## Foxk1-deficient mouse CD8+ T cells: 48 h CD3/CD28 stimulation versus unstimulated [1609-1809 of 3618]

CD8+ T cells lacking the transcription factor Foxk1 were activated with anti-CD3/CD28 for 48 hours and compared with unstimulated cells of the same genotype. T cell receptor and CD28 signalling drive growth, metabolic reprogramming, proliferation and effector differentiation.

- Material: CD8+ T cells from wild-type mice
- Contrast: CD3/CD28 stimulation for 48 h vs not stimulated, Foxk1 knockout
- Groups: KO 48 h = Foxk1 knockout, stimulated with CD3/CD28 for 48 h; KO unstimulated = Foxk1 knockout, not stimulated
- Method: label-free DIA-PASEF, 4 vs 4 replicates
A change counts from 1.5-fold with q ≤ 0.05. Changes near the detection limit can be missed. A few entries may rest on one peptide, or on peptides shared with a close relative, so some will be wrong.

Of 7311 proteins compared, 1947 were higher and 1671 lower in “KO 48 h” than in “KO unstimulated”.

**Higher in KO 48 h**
- Hspbp1, Hsp70-binding protein 1 | 2.3-fold, 4/4 agree
- Ttc32, Tetratricopeptide repeat protein 32 | 2.3-fold, 4/4 agree
- Adss2, Adenylosuccinate synthetase isozyme 2 | 2.3-fold, 4/4 agree
- Zkscan1, Zinc finger protein with KRAB and SCAN domains 1 | 2.3-fold, 4/4 agree
- Gspt2, Eukaryotic peptide chain release factor GTP-binding subunit ERF3B | 2.3-fold, 4/4 agree
- Ptrh2, Peptidyl-tRNA hydrolase 2, mitochondrial | 2.3-fold, 4/4 agree
- Stau1, Staufen double-stranded RNA binding protein 1 | 2.3-fold, 4/4 agree
- Nop16, Nucleolar protein 16 | 2.3-fold, 4/4 agree
- Slc39a14, Metal cation symporter ZIP14 | 2.3-fold, 4/4 agree
- Rfc1, Replication factor C subunit 1 | 2.3-fold, 4/4 agree
- Strap, Serine-threonine kinase receptor-associated protein | 2.3-fold, 4/4 agree
- Klhl11, Kelch-like protein 11 | 2.3-fold, 4/4 agree
- Pex7, Peroxisomal targeting signal 2 receptor | 2.3-fold, 4/4 agree
- Fbxl3, F-box/LRR-repeat protein 3 | 2.3-fold, 4/4 agree
- Cenpu, Centromere protein U | 2.3-fold, 4/4 agree
- Flvcr1, Choline/ethanolamine transporter FLVCR1 | 2.3-fold, 4/4 agree
- Fbxo11, F-box only protein 11 | 2.3-fold, 4/4 agree
- Tasor2, Protein TASOR 2 | 2.3-fold, 4/4 agree
- Usp10, Ubiquitin carboxyl-terminal hydrolase 10 | 2.3-fold, 4/4 agree
- Cramp1, Protein cramped-like | 2.3-fold, 4/4 agree
- Higd1a, HIG1 domain family member 1A, mitochondrial | 2.3-fold, 4/4 agree
- Lgals3, Galectin-3 | 2.3-fold, 4/4 agree
- Erf, ETS domain-containing transcription factor ERF | 2.3-fold, 4/4 agree
- Rttn, Rotatin | 2.3-fold, 4/4 agree
- Pop1, Processing of precursor 1, ribonuclease P/MRP family, (S. cerevisiae) | 2.3-fold, 4/4 agree
- Timm10b, Mitochondrial import inner membrane translocase subunit Tim10 B | 2.3-fold, 3/3 agree
- Ehd4, EH domain-containing protein 4 | 2.3-fold, 4/4 agree
- Clns1a, Methylosome subunit pICln | 2.3-fold, 4/4 agree
- Dusp11, RNA/RNP complex-1-interacting phosphatase | 2.3-fold, 4/4 agree
- Ftsj3, pre-rRNA 2'-O-ribose RNA methyltransferase FTSJ3 | 2.3-fold, 4/4 agree
- Pdia6, Protein disulfide-isomerase A6 | 2.3-fold, 4/4 agree
- Riok2, Serine/threonine-protein kinase RIO2 | 2.3-fold, 4/4 agree
- Tmem65, Transmembrane protein 65 | 2.3-fold, 4/4 agree
- Atp13a3, Polyamine-transporting ATPase 13A3 | 2.3-fold, 4/4 agree
- Get4, Golgi to ER traffic protein 4 homolog | 2.3-fold, 4/4 agree
- Noc3l, Nucleolar complex protein 3 homolog | 2.3-fold, 4/4 agree
- Rpl7l1, Large ribosomal subunit protein uL30-like 1 | 2.3-fold, 4/4 agree
- Ifna7/Ifna6/Ifna11, Interferon alpha-7 | 2.3-fold, 4/4 agree
- Cnih4, Protein cornichon homolog 4 | 2.3-fold, 3/3 agree
- Mettl2, tRNA N(3)-cytidine methyltransferase METTL2 | 2.3-fold, 4/4 agree
- Manf, Mesencephalic astrocyte-derived neurotrophic factor | 2.3-fold, 4/4 agree
- Timm23, Translocase of inner mitochondrial membrane 23 | 2.3-fold, 4/4 agree
- Ptms, Parathymosin | 2.3-fold, 4/4 agree
- Nt5dc3, 5'-nucleotidase domain-containing protein 3 | 2.3-fold, 4/4 agree
- Abcc1, Multidrug resistance-associated protein 1 | 2.3-fold, 4/4 agree
- Gstcd, Glutathione S-transferase C-terminal domain-containing protein | 2.3-fold, 4/4 agree
- Trdmt1, tRNA (cytosine(38)-C(5))-methyltransferase | 2.3-fold, 4/4 agree
- Zfp36l2, mRNA decay activator protein ZFP36L2 | 2.3-fold, 4/4 agree
- Rpl38, Large ribosomal subunit protein eL38 | 2.3-fold, 4/4 agree
- B4gat1, Beta-1,4-glucuronyltransferase 1 | 2.3-fold, 3/3 agree
- Tyw3, tRNA wybutosine-synthesizing protein 3 homolog | 2.3-fold, 4/4 agree
- Yrdc, Threonylcarbamoyl-AMP synthase | 2.3-fold, 4/4 agree
- 0610012G03Rik, RIKEN cDNA 0610012G03 gene | 2.3-fold, 4/4 agree
- Atxn7, Ataxin-7 | 2.3-fold, 4/4 agree
- Gpn3, GPN-loop GTPase 3 | 2.3-fold, 4/4 agree
- Ranbp1, Ran-specific GTPase-activating protein | 2.3-fold, 4/4 agree
- Gm17655, Predicted gene, 17655 | 2.3-fold, 4/4 agree
- Ccndbp1, Cyclin-D1-binding protein 1 | 2.3-fold, 4/4 agree
- Ung, Uracil-DNA glycosylase | 2.3-fold, 4/4 agree
- Dicer1, Endoribonuclease Dicer | 2.3-fold, 4/4 agree
- Larp1b, La ribonucleoprotein domain family, member 1B | 2.3-fold, 4/4 agree
- Eef1g, Elongation factor 1-gamma | 2.3-fold, 4/4 agree
- Dus4l, tRNA-dihydrouridine synthase | 2.3-fold, 4/4 agree
- Kctd10, BTB/POZ domain-containing adapter for CUL3-mediated RhoA degradation protein 3 | 2.3-fold, 4/4 agree
- Pno1, RNA-binding protein PNO1 | 2.3-fold, 4/4 agree
- Ddx3y, ATP-dependent RNA helicase DDX3Y | 2.3-fold, 4/4 agree
- Gpn1, GPN-loop GTPase 1 | 2.3-fold, 4/4 agree
- Gadd45gip1, Large ribosomal subunit protein mL64 | 2.3-fold, 4/4 agree
- St7, Suppressor of tumorigenicity 7 protein | 2.3-fold, 4/4 agree
- Rad18, E3 ubiquitin-protein ligase RAD18 | 2.3-fold, 4/4 agree
- Atl2, Atlastin-2 | 2.3-fold, 4/4 agree
- Pex14, Peroxisomal membrane protein PEX14 | 2.2-fold, 4/4 agree
- Cblb, E3 ubiquitin-protein ligase CBL-B | 2.2-fold, 4/4 agree
- E2f3, Transcription factor E2F3 | 2.2-fold, 3/3 agree
- Bloc1s4, Biogenesis of lysosome-related organelles complex 1 subunit 4 | 2.2-fold, 4/4 agree
- Rpap3, RNA polymerase II-associated protein 3 | 2.2-fold, 4/4 agree
- Jade1, Protein Jade-1 | 2.2-fold, 4/4 agree
- Abcd3, ATP-binding cassette sub-family D member 3 | 2.2-fold, 4/4 agree
- Nde1, Nuclear distribution protein nudE homolog 1 | 2.2-fold, 4/4 agree
- Cnot4, CCR4-NOT transcription complex, subunit 4 | 2.2-fold, 4/4 agree
- Dnajc21, DnaJ homolog subfamily C member 21 | 2.2-fold, 4/4 agree
- Mrps14, Small ribosomal subunit protein uS14m | 2.2-fold, 4/4 agree
- Fxr2, FMR1 autosomal homolog 2 | 2.2-fold, 4/4 agree
- Znf428, Zinc finger protein 428 | 2.2-fold, 4/4 agree
- Gfpt1, Glutamine--fructose-6-phosphate aminotransferase [isomerizing] 1 | 2.2-fold, 4/4 agree
- Orc5, Origin recognition complex subunit 5 | 2.2-fold, 4/4 agree
- Mat2a, S-adenosylmethionine synthase isoform type-2 | 2.2-fold, 4/4 agree
- Nvl, Nuclear valosin-containing protein-like | 2.2-fold, 4/4 agree
- Ugdh, UDP-glucose 6-dehydrogenase | 2.2-fold, 4/4 agree
- Mars1, Methionine--tRNA ligase, cytoplasmic | 2.2-fold, 4/4 agree
- Tti2, TELO2-interacting protein 2 | 2.2-fold, 4/4 agree
- Csnk1e, Casein kinase I isoform epsilon | 2.2-fold, 4/4 agree
- Psmg1, Proteasome assembly chaperone 1 | 2.2-fold, 4/4 agree
- Etv6, Transcription factor ETV6 | 2.2-fold, 4/4 agree
- Eif2b3, Eukaryotic translation initiation factor 2B, subunit 3 | 2.2-fold, 4/4 agree
- Tent2, Poly(A) RNA polymerase GLD2 | 2.2-fold, 4/4 agree
- Clpb, Mitochondrial disaggregase | 2.2-fold, 4/4 agree
- Mrps7, Small ribosomal subunit protein uS7m | 2.2-fold, 4/4 agree
- Psmb7, Proteasome subunit beta type-7 | 2.2-fold, 4/4 agree
- Noct, Nocturnin | 2.2-fold, 4/4 agree
- Adat2, tRNA-specific adenosine deaminase 2 | 2.2-fold, 4/4 agree

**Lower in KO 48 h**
- Gnb2, Guanine nucleotide-binding protein G(I)/G(S)/G(T) subunit beta-2 | 2.3-fold, 4/4 agree
- 9930111J21Rik2, RIKEN cDNA 9930111J21 gene 2 | 2.3-fold, 4/4 agree
- Ddx60, DExD/H box helicase 60 | 2.3-fold, 2/2 agree
- Crtc3, CREB-regulated transcription coactivator 3 | 2.3-fold, 4/4 agree
- Smim20, Small integral membrane protein 20 | 2.3-fold, 3/3 agree
- Kat6a, Histone acetyltransferase KAT6A | 2.3-fold, 4/4 agree
- Elf1, ETS-related transcription factor Elf-1 | 2.3-fold, 4/4 agree
- Cggbp1, CGG triplet repeat-binding protein 1 | 2.3-fold, 4/4 agree
- Nme3, Nucleoside diphosphate kinase 3 | 2.3-fold, 4/4 agree
- Pitpnc1, Cytoplasmic phosphatidylinositol transfer protein 1 | 2.3-fold, 4/4 agree
- Card6, Caspase recruitment domain family, member 6 | 2.3-fold, 4/4 agree
- Cd8b, T-cell surface glycoprotein CD8 beta chain | 2.3-fold, 4/4 agree
- Natd1, Protein NATD1 | 2.3-fold, 2/2 agree
- Ppm1k, Protein phosphatase Mn(2+)-dependent 1K | 2.3-fold, 2/2 agree
- Dr1, Protein Dr1 | 2.3-fold, 4/4 agree
- Dpp4, Dipeptidyl peptidase 4 | 2.3-fold, 4/4 agree
- Crot, Peroxisomal carnitine O-octanoyltransferase | 2.3-fold, 4/4 agree
- Foxo1, Forkhead box protein O1 | 2.3-fold, 4/4 agree
- Zfp362, Zinc finger protein 362 | 2.3-fold, 4/4 agree
- Lactb, Serine beta-lactamase-like protein LACTB, mitochondrial | 2.3-fold, 4/4 agree
- Setd1b, Histone-lysine N-methyltransferase SETD1B | 2.3-fold, 4/4 agree
- Arpc4, Actin-related protein 2/3 complex subunit 4 | 2.3-fold, 4/4 agree
- Hnrnpul1, Heterogeneous nuclear ribonucleoprotein U-like protein 1 | 2.3-fold, 4/4 agree
- Nagk, N-acetyl-D-glucosamine kinase | 2.3-fold, 3/3 agree
- Calm1/Calm2/Calm3, Calmodulin-1 | 2.3-fold, 4/4 agree
- Pfn3, Profilin-3 | 2.3-fold, 4/4 agree
- Cyc1, Cytochrome c1, heme protein, mitochondrial | 2.3-fold, 4/4 agree
- Dpm3, Dolichol-phosphate mannosyltransferase subunit 3 | 2.3-fold, 4/4 agree
- Cox5b, Cytochrome c oxidase subunit 5B, mitochondrial | 2.3-fold, 4/4 agree
- Bcl2, Apoptosis regulator Bcl-2 | 2.3-fold, 4/4 agree
- Hsd17b10, 17beta-hydroxysteroid dehydrogenase type 10/short chain L-3-hydroxyacyl-CoA dehydrogenase | 2.3-fold, 4/4 agree
- Tanc1, Protein TANC1 | 2.3-fold, 4/4 agree
- Spr, Sepiapterin reductase | 2.3-fold, 4/4 agree
- Rab5b, Ras-related protein Rab-5B | 2.3-fold, 4/4 agree
- Acap1, Arf-GAP with coiled-coil, ANK repeat and PH domain-containing protein 1 | 2.3-fold, 4/4 agree
- Irf2bpl, Probable E3 ubiquitin-protein ligase IRF2BPL | 2.3-fold, 4/4 agree
- Strip1, Striatin-interacting protein 1 | 2.3-fold, 4/4 agree
- Q8R3C1, Uncharacterized protein C2orf42 homolog | 2.3-fold, 4/4 agree
- Brms1l, Breast cancer metastasis-suppressor 1-like protein | 2.3-fold, 3/3 agree
- Bcl2l11, Bcl-2-like protein 11 | 2.3-fold, 4/4 agree
- Mpv17, Mitochondrial inner membrane protein Mpv17 | 2.3-fold, 4/4 agree
- Cap1, Adenylyl cyclase-associated protein 1 | 2.3-fold, 4/4 agree
- Apex1, DNA repair nuclease/redox regulator APEX1 | 2.3-fold, 4/4 agree
- Mideas, Mitotic deacetylase associated SANT domain protein | 2.3-fold, 4/4 agree
- Slc27a4, Long-chain fatty acid transport protein 4 | 2.3-fold, 4/4 agree
- Kmt5b, Histone-lysine N-methyltransferase KMT5B | 2.3-fold, 3/3 agree
- Pebp1, Phosphatidylethanolamine-binding protein 1 | 2.3-fold, 4/4 agree
- Arhgef6, Rho guanine nucleotide exchange factor 6 | 2.3-fold, 4/4 agree
- H2az1/H2az2, Histone H2A.Z | 2.3-fold, 4/4 agree
- Foxn3, Forkhead box protein N3 | 2.3-fold, 3/3 agree
- Vezf1, Vascular endothelial zinc finger 1 | 2.3-fold, 4/4 agree
- Elmod2, ELMO domain-containing protein 2 | 2.3-fold, 3/3 agree
- Jun, Transcription factor Jun | 2.3-fold, 4/4 agree
- Selenbp1, Methanethiol oxidase | 2.3-fold, 2/2 agree
- Sh3gl1, Endophilin-A2 | 2.3-fold, 4/4 agree
- D8Ertd738e, Leydig cell tumor 10 kDa protein homolog | 2.3-fold, 4/4 agree
- Gramd1a, Protein Aster-A | 2.3-fold, 4/4 agree
- Sp2, Transcription factor Sp2 | 2.3-fold, 4/4 agree
- Cracr2a, EF-hand calcium-binding domain-containing protein 4B | 2.3-fold, 3/3 agree
- Whr1, Winged helix repair factor 1 | 2.2-fold, 4/4 agree
- Lsp1, Lymphocyte-specific protein 1 | 2.2-fold, 4/4 agree
- Pkn1, Serine/threonine-protein kinase N1 | 2.2-fold, 4/4 agree
- Flywch1, FLYWCH-type zinc finger-containing protein 1 | 2.2-fold, 4/4 agree
- Phf11b, PHD finger protein 11B | 2.2-fold, 3/3 agree
- Macrod1, ADP-ribose glycohydrolase MACROD1 | 2.2-fold, 4/4 agree
- Gimap9, GTPase IMAP family member 9 | 2.2-fold, 4/4 agree
- Rad23a, UV excision repair protein RAD23 homolog A | 2.2-fold, 4/4 agree
- Gtf2a1, Transcription initiation factor IIA subunit 1 | 2.2-fold, 3/3 agree
- Thyn1, Thymocyte nuclear protein 1 | 2.2-fold, 4/4 agree
- Dnttip1, Deoxynucleotidyltransferase terminal-interacting protein 1 | 2.2-fold, 4/4 agree
- Abraxas1, BRCA1-A complex subunit Abraxas 1 | 2.2-fold, 4/4 agree
- Aga, N(4)-(beta-N-acetylglucosaminyl)-L-asparaginase | 2.2-fold, 4/4 agree
- Gdpgp1, GDP-D-glucose phosphorylase 1 | 2.2-fold, 4/4 agree
- Poc1b, POC1 centriolar protein homolog B | 2.2-fold, 3/3 agree
- Rnf213, E3 ubiquitin-protein ligase RNF213 | 2.2-fold, 4/4 agree
- Hddc2, 5'-deoxynucleotidase HDDC2 | 2.2-fold, 4/4 agree
- Crk, Adapter molecule crk | 2.2-fold, 4/4 agree
- Pla2g15, Lysosomal phospholipase A and acyltransferase | 2.2-fold, 4/4 agree
- Scrn3, Secernin-3 | 2.2-fold, 3/3 agree
- Vta1, Vacuolar protein sorting-associated protein VTA1 homolog | 2.2-fold, 4/4 agree
- Bicra, BRD4-interacting chromatin-remodeling complex-associated protein | 2.2-fold, 4/4 agree
- Coro1a, Coronin-1A | 2.2-fold, 4/4 agree
- Gm7030, MHC class Ib T9 | 2.2-fold, 4/4 agree
- Pnpo, Pyridoxine-5'-phosphate oxidase | 2.2-fold, 4/4 agree
- Ehd3, EH domain-containing protein 3 | 2.2-fold, 4/4 agree
- Dpy19l1, Protein C-mannosyl-transferase DPY19L1 | 2.2-fold, 4/4 agree
- Nipsnap3b, Protein NipSnap homolog 3B | 2.2-fold, 4/4 agree
- Pde3b, cGMP-inhibited 3',5'-cyclic phosphodiesterase 3B | 2.2-fold, 4/4 agree
- Pik3cg, Phosphatidylinositol 4,5-bisphosphate 3-kinase catalytic subunit gamma isoform | 2.2-fold, 4/4 agree
- Cpm, Carboxypeptidase M | 2.2-fold, 4/4 agree
- Gabpb2, GA-binding protein subunit beta-2 | 2.2-fold, 4/4 agree
- Pgm2l1, Glucose 1,6-bisphosphate synthase | 2.2-fold, 4/4 agree
- Zbtb20, Zinc finger and BTB domain-containing protein 20 | 2.2-fold, 2/2 agree
- Itgb7, Integrin beta-7 | 2.2-fold, 4/4 agree
- Glyr1, Cytokine-like nuclear factor N-PAC | 2.2-fold, 4/4 agree
- Fnbp1, Formin-binding protein 1 | 2.2-fold, 4/4 agree
- Tprg1l, Tumor protein p63-regulated gene 1-like protein | 2.2-fold, 4/4 agree
- Adh5, Alcohol dehydrogenase class-3 | 2.2-fold, 4/4 agree
- Epc1, Enhancer of polycomb homolog 1 | 2.2-fold, 4/4 agree
- Nit2, Omega-amidase NIT2 | 2.2-fold, 4/4 agree